Keloid scar versus adjacent normal skin in humans

Keloids are fibroproliferative scars that grow beyond the original wound, driven by overactive dermal fibroblasts that deposit excess collagen. Keloid tissue and nearby normal skin were excised from the same untreated patients and compared by label-free mass spectrometry of whole-tissue lysates. The collagen-producing fibroblast relies heavily on the endoplasmic reticulum, where chaperones and modifying enzymes fold and hydroxylate procollagen.

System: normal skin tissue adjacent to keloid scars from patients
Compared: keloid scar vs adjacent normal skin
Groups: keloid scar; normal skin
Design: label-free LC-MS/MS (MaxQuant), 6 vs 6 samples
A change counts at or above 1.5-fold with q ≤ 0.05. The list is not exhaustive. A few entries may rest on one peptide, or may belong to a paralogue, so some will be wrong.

Of 650 proteins compared, 30 were higher and 20 lower in “keloid scar” than in “normal skin”.

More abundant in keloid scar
OMD – Osteomodulin  13×
COL12A1 – Collagen alpha-1(XII) chain  6.9×
FKBP10 – Peptidyl-prolyl cis-trans isomerase FKBP10  6.8×
SERPINH1 – Serpin H1  5.9×
RCN3 – Reticulocalbin-3  5.7×
ASPN – Asporin  5×
COL14A1 – Collagen alpha-1(XIV) chain  4.9×
TXNDC5 – Thioredoxin domain-containing protein 5  4.6×
CTHRC1 – Collagen triple helix repeat-containing protein 1  3.9×
POSTN – Periostin  3.9×
FN1 – Fibronectin  3.8×
PRDX4 – Peroxiredoxin-4  3.6×
PCOLCE – Procollagen C-endopeptidase enhancer 1  3.5×
PPIB – Peptidyl-prolyl cis-trans isomerase B  3.5×
LGALS1 – Galectin-1  3.4×
COL5A1 – Collagen alpha-1(V) chain  3.1×
SERPINF1 – Pigment epithelium-derived factor  2.9×
TPM4 – Tropomyosin alpha-4 chain  2.7×
LOX – Protein-lysine 6-oxidase  2.7×
COL5A2 – Collagen alpha-2(V) chain  2.6×
TUBB – Tubulin beta chain  2.6×
PSMD13 – 26S proteasome non-ATPase regulatory subunit 13  2.6×
FBLN1 – Fibulin-1  2.5×
TUBB2A/TUBB2B – Tubulin beta-2A chain  2.5×
AK1 – Adenylate kinase isoenzyme 1  2.5×
FMOD – Fibromodulin  2.3×
P4HB – Protein disulfide-isomerase  2×
ARPC1B – Actin-related protein 2/3 complex subunit 1B  1.8×
PDIA3 – Protein disulfide-isomerase A3  1.7×

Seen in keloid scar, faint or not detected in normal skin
P4HA2 – Prolyl 4-hydroxylase subunit alpha-2  5/6 replicates

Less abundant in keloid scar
KRT5 – Keratin, type II cytoskeletal 5  10×
KRT14 – Keratin, type I cytoskeletal 14  10×
ACAT2 – Acetyl-CoA acetyltransferase, cytosolic  5.7×
ALDH2 – Aldehyde dehydrogenase, mitochondrial  2.9×
HSPA1B/HSPA1A – Heat shock 70 kDa protein 1B  2.7×
CBR1 – Carbonyl reductase [NADPH] 1  2.6×
PHB2 – Prohibitin-2  2.5×
TXN – Thioredoxin  2.4×
UQCRC2 – Cytochrome b-c1 complex subunit 2, mitochondrial  2.3×
PPL – Periplakin  2.3×
TKT – Transketolase  2.3×
GOT2 – Aspartate aminotransferase, mitochondrial  2.1×
VDAC1 – Non-selective voltage-gated ion channel VDAC1  2.1×
ATP5F1A – ATP synthase F(1) complex subunit alpha, mitochondrial  1.9×
IDH1 – Isocitrate dehydrogenase [NADP] cytoplasmic  1.9×
MDH1 – Malate dehydrogenase, cytoplasmic  1.9×
TALDO1 – Transaldolase  1.8×
HNRNPM – Heterogeneous nuclear ribonucleoprotein M  1.8×
ATP5F1B – ATP synthase F(1) complex subunit beta, mitochondrial  1.7×
MDH2 – Malate dehydrogenase, mitochondrial  1.7×

Matrix proteins rise in keloid, including osteomodulin, asporin, fibromodulin, periostin, CTHRC1 and collagens XII, XIV and V, together with collagen-processing and ER folding proteins such as HSP47 (SERPINH1), FKBP10, PPIB, P4HB, RCN3, TXNDC5, LOX and P4HA2. The fall in basal keratins KRT5 and KRT14 and in periplakin most likely reflects a smaller share of epidermis in the excised scar than in the skin beside it, not keratinocyte changes. Several mitochondrial and metabolic enzymes are also lower, consistent with a tissue dominated by matrix.